Zfp36, mRNA decay activator protein ZFP36, Mus musculus

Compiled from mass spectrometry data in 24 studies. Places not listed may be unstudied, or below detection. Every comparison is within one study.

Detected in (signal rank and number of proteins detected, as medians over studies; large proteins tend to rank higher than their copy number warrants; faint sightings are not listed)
* CD8+ T cells	rank 4700 of 7900 (1 study)
* bone marrow inflammatory monocytes	rank 4600 of 6700 (1 study)

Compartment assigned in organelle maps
* nucleus	RAW264.7 cells

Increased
* splenic follicular B cells from mice, sorted and activated in culture with anti-IgM and IL-4 for 24 h | Myc knockout vs control | 2x (n=3)
* CD8+ T cells from wild-type mice | CD3/CD28 stimulation for 48 h vs not stimulated, Foxk1 knockout | 1.7x (n=4)
* mouse cytotoxic T lymphocytes (CD8+ effector T cells) expanded in culture | anti-CD3 restimulation (4.5 h) vs IL-2 maintained unstimulated, both untreated | 8.9x (n=4)
* mouse Hepa1-6 hepatoma cells | 6-AN/Cys@ZIF-8 (24 h) vs untreated | 9.8x (n=4)
* immortalized adult-derived mouse microglial (IMG) cells | LPS (24 h) vs untreated, in wild type cells | 3.3x (n=3)
* immortalized adult-derived mouse microglial (IMG) cells | LPS (24 h) vs untreated, in Kdm5b knockout cells | 3.6x (n=3)
* immortalised bone marrow-derived macrophages (iBMDM) from mice, control sgRNA | LPS (6 h) vs untreated | 3x (n=4)
* immortalized bone-marrow-derived macrophages from mice | Pam3CSK4 priming then transfected Kdo2-lipid A vs untreated | quantified only in Primed + Kdo2 (n=3)
* cultured mouse keratinocytes co-cultured with dermal fibroblasts | Foxn1 overexpression vs GFP control, both in normoxia | 1.6x
* cultured mouse keratinocytes co-cultured with dermal fibroblasts | Foxn1 overexpression vs GFP control, both in hypoxia | 2x
* liver of mice | CDAHFD vs regular chow | 1.6x (n=6)
* cultured primary mouse mast cells | IL-4 vs untreated | 2.1x (n=4)
* cultured primary mouse mast cells | IL-4 and IL-33 vs untreated | 2.3x (n=4)
* MutuDC dendritic cell line from mouse | CpG vs mock | quantified only in CpG (n=3)
* phagosomes isolated from RAW264.7 mouse macrophages | IFN-γ activation vs resting | 1.8x (n=3)

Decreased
* primary hepatocytes isolated from mouse liver, cultured | Lrrc58 siRNA B vs scramble siRNA | 1.4x (n=5)

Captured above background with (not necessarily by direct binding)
* streptavidin pull-downs of biotinylated proteins from mouse RAW264.7 macrophage cells expressing TurboID | TurboID-TTP pull-down vs TurboID alone, both after LPS for 4 h | 13000x (n=3)
* streptavidin pull-downs of biotinylated proteins from mouse RAW264.7 macrophage cells expressing TurboID | TurboID-TTP pull-down vs TurboID alone, both after epoxomicin for 4 h | 44000x (n=3)

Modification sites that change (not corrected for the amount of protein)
* S178 phosphorylation (P22893): 3T3-L1 adipocytes differentiated in culture from fibroblasts | BCNU and auranofin (2 h) vs untreated, both without insulin | 2.5x higher (n=4)
* S178 phosphorylation (P22893): mouse embryonic stem cells grown in SILAC medium | etoposide (0.5 µM, 4 h) vs untreated | 1.8x higher (n=2)
* S178 phosphorylation (P22893): hippocampus of adult male C57BL/6N mice | pilocarpine-induced status epilepticus vs mock treatment, both 4 h after, diazepam given to both | 2.4x higher (n=4)
* S178 phosphorylation (P22893): hippocampus of adult male C57BL/6N mice | pilocarpine-induced status epilepticus vs mock treatment, both 24 h after, diazepam given to both | 2.9x higher (n=4)
* S178 phosphorylation (P22893): quiescent primary lung fibroblasts from mice, grown to confluence in culture | 32 °C vs 37 °C, both in 350 mOsm/l medium | 2.8x lower (n=2)
* S178 phosphorylation (P22893): mouse NIH3T3 cell clones stably expressing human Erk1 | BVD-523 vs no inhibitor, Erk1 R84S, day 3 | 2.9x lower (n=3)
* S52 phosphorylation (P22893): mouse 3T3-L1 adipocytes differentiated in culture | dexamethasone vs untreated, both insulin-stimulated | 4.5x higher (n=4)
* S52 phosphorylation (P22893): mouse Ba/F3 pro-B cells expressing JAK2 | EPO vs untreated, wild-type JAK2 | 2.3x higher (n=4)
* S52 phosphorylation (P22893): hippocampus of adult male C57BL/6N mice | pilocarpine-induced status epilepticus vs mock treatment, both 4 h after, diazepam given to both | 2.1x higher (n=4)
* S52 phosphorylation (P22893): quiescent primary lung fibroblasts from mice, grown to confluence in culture | 32 °C vs 37 °C, both in 350 mOsm/l medium | 2.4x lower (n=2)
* S82 phosphorylation (P22893): mouse 3T3-L1 adipocytes differentiated in culture | insulin (100 nM, 10 min) vs no insulin, in MPQ-treated cells | 6.3x higher (n=4)
* S85 phosphorylation (P22893): mouse 3T3-L1 adipocytes differentiated in culture | chronic insulin vs untreated, both insulin-stimulated | 3.1x lower (n=4)
* S85 phosphorylation (P22893): mouse 3T3-L1 adipocytes differentiated in culture | dexamethasone vs untreated, both insulin-stimulated | 3.4x higher (n=4)
* S85 phosphorylation (P22893): mouse 3T3-L1 adipocytes differentiated in culture | dexamethasone vs untreated, both unstimulated | 7.9x higher (n=4)
* T84 phosphorylation (P22893): mouse 3T3-L1 adipocytes differentiated in culture | dexamethasone vs untreated, both insulin-stimulated | 2.7x higher (n=4)
* T84 phosphorylation (P22893): mouse 3T3-L1 adipocytes differentiated in culture | dexamethasone vs untreated, both unstimulated | 6x higher (n=4)